## Mercaptopyruvate sulfurtransferase (MPST) in Canis lupus [E2RJF7]

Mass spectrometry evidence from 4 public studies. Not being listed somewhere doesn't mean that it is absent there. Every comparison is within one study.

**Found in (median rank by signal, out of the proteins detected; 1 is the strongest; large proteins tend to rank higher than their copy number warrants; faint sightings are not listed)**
mammary tumor  #530 of 2000 (1 study)
SI-6 cells (Canis lupus familiaris with Influenza A virus)  #570 of 1300 (1 study)
MDCK cells (Canis lupus familiaris with Influenza A virus)  #660 of 1300 (1 study)
endothelial colony-forming cells  #2300 of 7200 (1 study)

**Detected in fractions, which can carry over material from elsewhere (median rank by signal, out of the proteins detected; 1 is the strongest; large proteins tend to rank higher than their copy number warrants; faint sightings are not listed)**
distal colon, mucus  #160 of 3600 (1 study)
proximal colon, mucus  #260 of 3200 (1 study)
cecum, mucus  #240 of 2700 (1 study)
ileum, mucus  #390 of 3100 (1 study)
jejunum, mucus  #480 of 3500 (1 study)
duodenum, mucus  #640 of 3300 (1 study)